Transcobalamin-2 (Tcn2) in Mus musculus

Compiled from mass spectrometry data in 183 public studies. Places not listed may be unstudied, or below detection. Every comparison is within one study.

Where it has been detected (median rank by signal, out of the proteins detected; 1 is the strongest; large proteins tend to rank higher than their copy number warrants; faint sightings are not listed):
* tear fluid: no. 67 of 1300 (2 studies, 30 to 100)
* saliva: no. 120 of 2700 (1 study)
* amniotic fluid: no. 73 of 530 (1 study)
* urine: no. 79 of 610 (5 studies, 29 to 390)
* cerebrospinal fluid: no. 160 of 900 (8 studies, middle half 140 to 180)
* synovial fluid: no. 250 of 2000 (1 study)
* ascites: no. 240 of 1500 (2 studies, 150 to 330)
* blood serum: no. 150 of 520 (5 studies, 94 to 190)
* afferent mesenteric lymph: no. 130 of 330 (1 study)
* blood plasma: no. 170 of 490 (15 studies, middle half 150 to 190)
* efferent mesenteric lymph: no. 160 of 350 (1 study)
* bone marrow neutrophils: no. 540 of 4000 (3 studies, 330 to 810)
* blood plasma (Mus musculus with Candida albicans): no. 210 of 300 (1 study)
* bronchoalveolar lavage fluid: no. 520 of 1900 (2 studies, 440 to 600)
* Hoxb8-derived neutrophils: no. 970 of 3900 (1 study)
* lacrimal gland: no. 710 of 1500 (1 study)
* sublingual gland: no. 1200 of 3900 (1 study)
* prostate: no. 1100 of 3100 (2 studies, 820 to 1400)
* femur: no. 1200 of 3700 (2 studies, 630 to 1800)
* peritoneal macrophages: no. 1700 of 6800 (1 study)
* forearm bone: no. 1600 of 6400 (1 study)
* calvaria: no. 1400 of 4600 (1 study)
* pelvis: no. 1700 of 6100 (1 study)
* lung neutrophils: no. 1400 of 4000 (2 studies, 730 to 2000)
* visceral adipose tissue: no. 1800 of 6300 (2 studies)
* submandibular gland: no. 1400 of 3900 (1 study)
* glomerulus: no. 1800 of 6100 (3 studies, 860 to 4600)
* pancreatic islets: no. 2200 of 8400 (3 studies, 1500 to 2300)
* subcutaneous adipose tissue: no. 2000 of 6200 (2 studies, 1800 to 2100)
* bone marrow: no. 1700 of 4400 (4 studies, 1300 to 2900)
* lung fibroblasts: no. 2400 of 7100 (1 study)
* small intestine: no. 2400 of 6900 (1 study)
* kidney tubules: no. 2200 of 6100 (2 studies, 2200 to 2300)
* subcutaneous white adipose tissue: no. 2400 of 6900 (2 studies)
* epididymal white adipose tissue: no. 2500 of 6100 (2 studies, 2200 to 2800)
* kidney: no. 2500 of 5800 (19 studies, middle half 1700 to 2800)
* brown adipose tissue: no. 2900 of 7000 (2 studies, 2600 to 3200)
* mini-oocytes: no. 2800 of 6000 (1 study)
* blood myeloid cells: no. 2800 of 6000 (1 study)
* MIN6 cells: no. 3300 of 8300 (1 study)
* peritoneal exudate cells: no. 2500 of 4700 (1 study)
* full-grown oocytes: no. 2300 of 3800 (2 studies, 2200 to 2400)
* oocytes: no. 2600 of 4800 (2 studies, 1200 to 4100)
* aorta: no. 2600 of 4600 (2 studies, 2100 to 3200)
* lung: no. 3200 of 6400 (10 studies, middle half 2300 to 4400)
* intestine: no. 2900 of 5100 (2 studies, 1500 to 4400)
* diaphragm: no. 3300 of 6100 (1 study)
* left atrium: no. 3200 of 5500 (1 study)
* MII oocytes: no. 3100 of 5200 (2 studies, 2800 to 3400)
* lineage-negative bone marrow cells: no. 2700 of 4000 (1 study)
* adipose tissue: no. 3600 of 6500 (1 study)
* sciatic nerve: no. 3700 of 7000 (3 studies, 3400 to 4000)
* testis: no. 4300 of 9500 (2 studies, 2300 to 6400)
* peritoneal mast cells: no. 3100 of 4700 (1 study)
* brain: no. 3700 of 6900 (3 studies, 730 to 6500)
* jejunum: no. 4000 of 7600 (2 studies, 2700 to 5200)
* heart: no. 3400 of 5600 (2 studies, 2500 to 4400)
* right atrium: no. 3400 of 5500 (1 study)
* stomach: no. 4300 of 8000 (2 studies, 3400 to 5200)
* lung tumor: no. 3600 of 5500 (1 study)
* pancreas: no. 4400 of 7900 (1 study)
* thoracic aorta: no. 4400 of 7900 (1 study)
* preosteoclasts: no. 3700 of 5600 (1 study)
* ileum: no. 3900 of 6100 (1 study)
* ovary: no. 4000 of 5900 (1 study)
* liver: no. 4500 of 7300 (14 studies, middle half 3500 to 4900)
* spleen: no. 4900 of 8600 (3 studies, 4500 to 5100)
* colon: no. 5100 of 8800 (3 studies, 4400 to 6000)
* neuroblastoma tumor: no. 5300 of 8200 (2 studies, 3600 to 7000)
* kidney glomerulus: no. 5500 of 8800 (1 study)
* mammary xenograft tumor (Homo sapiens with Mus musculus): no. 5500 of 8100 (1 study)
* glomeruli: no. 6400 of 9700 (1 study)

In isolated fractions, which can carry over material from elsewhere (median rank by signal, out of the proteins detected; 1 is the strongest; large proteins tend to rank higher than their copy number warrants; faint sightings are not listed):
* reprogrammed hepatocytes, culture medium: no. 20 of 1700 (1 study)
* Tm1 cells, culture medium: no. 33 of 940 (1 study)
* 8661 pancreatic cancer cells, culture medium: no. 78 of 2600 (1 study)
* brain endothelial cells, culture medium: no. 71 of 2000 (1 study)
* Melan-a cells, culture medium: no. 50 of 850 (1 study)
* cancer-associated fibroblasts, culture medium: no. 100 of 3400 (1 study)
* pancreatic cancer cells, culture medium: no. 140 of 2800 (1 study)
* prostate organoids, culture medium: no. 59 of 310 (1 study)
* dermal fibroblasts, culture medium: no. 120 of 1100 (2 studies, 91 to 140)
* blood serum, HDL: no. 99 of 610 (1 study)
* cerebrospinal fluid, depleted of abundant proteins: no. 62 of 220 (1 study)
* keratinocytes, culture medium: no. 77 of 330 (1 study)
* astrocytes, culture medium: no. 250 of 3400 (1 study)
* primary hepatocytes, culture medium: no. 230 of 2900 (1 study)
* blood serum, depleted of abundant proteins: no. 140 of 740 (3 studies, 140 to 180)
* cortical cultures, culture medium: no. 270 of 2500 (1 study)
* bone marrow-derived macrophages, extracellular vesicles: no. 180 of 830 (1 study)
* 9091 pancreatic cancer cells, culture medium: no. 340 of 2700 (1 study)
* bone marrow neutrophils, neutrophil extracellular traps (Mus musculus with SFTS virus): no. 640 of 4200 (1 study)
* blood plasma, extracellular vesicles: no. 430 of 1700 (2 studies, 350 to 510)
* bone marrow neutrophils, neutrophil extracellular traps: no. 990 of 4600 (1 study)
* gonadal white adipocytes, culture medium: no. 1400 of 6900 (1 study)
* brain endothelial cells, extracellular vesicles: no. 1400 of 4900 (1 study)
* kidney, nuclear extract: no. 1800 of 7200 (1 study)

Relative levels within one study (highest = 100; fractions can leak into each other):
* kidney 100
* kidney 100, liver 55, brain 29

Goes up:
* conditioned medium of lethally irradiated mouse 3T3-J2 fibroblast feeder cells; low-quality vs standard-quality feeder layer, medium at 16 h: 3.8-fold (n=3)
* conditioned serum-free medium of differentiated C2C12 myotubes; insulin (10 nM, 6 h) vs untreated: 2.5-fold (n=5)
* cerebrospinal fluid of mice; A30P alpha-synuclein transgenic vs wild type, at 18 months of age: 1.9-fold (n=6)
* mouse embryonic fibroblasts and early iPSC colonies during reprogramming with Yamanaka factors; CYLD-deficient vs wild-type, day 4 of reprogramming: 2.5-fold (n=3)
* mouse Hepa1-6 hepatoma cells; 6-AN/Cys@ZIF-8 (24 h) vs untreated: 2.9-fold (n=4)
* neutrophils differentiated from mouse Hoxb8 cells for 4 days vs mouse Hoxb8 cell-derived progenitors, before differentiation; day 4 neutrophils vs day 0 progenitors, control cells: 27-fold (n=3)
* inguinal white adipose tissue of adult male C57BL/6J mice; high-fat diet-induced obesity vs chow-fed control: 2.1-fold (n=5)
* kidney of adult male C57Bl6 mice; 30% caloric restriction vs ad libitum feeding, both with vehicle: 1.5-fold (n=5)
* liver of mice; advanced NASH (fibrotic) vs normal: 1.6-fold (n=8)
* quiescent primary lung fibroblasts from mice, grown to confluence in culture; 32 °C vs 37 °C, both in 350 mOsm/l medium: 1.4-fold (n=2)
* oocytes isolated from mouse ovaries; postnatal day 5 vs day 2: 2.2-fold (n=6)
* pancreas of mice; cerulein-induced acute pancreatitis vs sham: 1.7-fold (n=6)
* pancreatic islets of female mice; beta-cell Vps41 knockout vs floxed control: 2-fold (n=3)
* secreted proteins in conditioned medium of mouse prostate organoids carrying a doxycycline-inducible ERG vector; doxycycline-induced ERG expression vs untreated: 6.5-fold (n=4)
* back skin of adult mice; imiquimod with vehicle gel vs vehicle gel only: 1.7-fold (n=6)

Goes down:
* mouse oocytes and preimplantation embryos; 8-cell embryo vs 4-cell embryo: 2.1-fold (n=3)
* secreted proteins in concentrated culture supernatant of mouse 9091 pancreatic cancer cells; trametinib plus nintedanib (7 days) vs untreated: 1.6-fold (n=3)
* splenic follicular B cells from mice, sorted and activated in culture with anti-IgM and IL-4 for 24 h; Myc knockout vs control: quantified only in Control (n=3)
* amniotic fluid of mouse fetuses; day 15 vs day 13: 3.1-fold (n=3)
* amniotic fluid of mouse fetuses; day 17 vs day 11: 9.7-fold (n=3)
* blood plasma of haptoglobin-knockout mice; 5 days after Trypanosoma brucei brucei infection vs before infection, in haptoglobin-knockout mice: 1.9-fold (n=4)
* blood plasma of haptoglobin-knockout mice; 12 days after Trypanosoma brucei brucei infection vs before infection, in haptoglobin-knockout mice: 1.8-fold (n=3)
* small-protein-enriched blood plasma of male C57BL/6J mice; cold (5 °C) vs thermoneutral (30 °C), 3 weeks: 1.5-fold (n=8)
* FACS-sorted blood progenitor cells from mice; GATA-2 -77 enhancer mutant vs wild type: 3.9-fold (n=3)
* bronchoalveolar lavage fluid of mice; LPS (48 h) vs unchallenged, mannose receptor knockout mice: 1.8-fold
* medium conditioned for 24 h by gonadal white adipose tissue adipocytes from high-fat-diet-fed mice; medium from Atg7 knockout adipocytes vs medium from wild type adipocytes, both on high-fat diet: 4.6-fold (n=4)
* intestinal epithelial cells isolated from the colon of mice; wild-type Citrobacter rodentium infection vs uninfected: 1.4-fold (n=2)
* kidney lysosomal fractions of mice; AEP knockout vs wild type: 8.3-fold (n=3)
* mouse macrophages in culture; Neisseria OMVs (50 µg/mL, 24 h) vs PBS: 2.4-fold (n=3)
* sorted male germ cells from mouse testis; early pachytene vs zygotene spermatocytes: 2.4-fold (n=3)
* tear fluid of C57BL/6 mice; female vs male, in young mice: 2.1-fold (n=9)

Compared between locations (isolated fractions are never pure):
* Mus musculus; kidney vs brain: 3.4-fold higher (n=2)
* Mus musculus nuclear extract; kidney vs liver, ZT7: 7.3-fold higher (n=3)
* heart tissue of mice; left atrium vs left ventricle: 2.2-fold higher (n=3)
* Mus musculus; liver vs brain: 1.9-fold higher (n=2)
* Mus musculus; lung vs kidney: quantified only in kidney (n=3)
* heart tissue of mice; right atrium vs right ventricle: 2.5-fold higher (n=3)